**znf346, Zinc finger protein 346, Danio rerio**

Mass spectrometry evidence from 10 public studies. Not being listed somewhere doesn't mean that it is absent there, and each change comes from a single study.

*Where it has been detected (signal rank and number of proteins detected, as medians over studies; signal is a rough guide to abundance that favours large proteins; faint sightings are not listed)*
- retina | #120 of 1300 (1 study)
- larval trunk | #420 of 5700 (1 study)
- brain | #280 of 800 (1 study)
- embryo | #1100 of 7700 (1 study)
- larva | #1400 of 6000 (1 study)
- endothelial cells | #980 of 2000 (1 study)
- atrium | #1600 of 5300 (1 study)
- ventricle | #1800 of 5000 (1 study)
- eye | #1400 of 2700 (1 study)
- PAC2 cells | #2500 of 6400 (1 study)
- liver | #2800 of 5200 (1 study)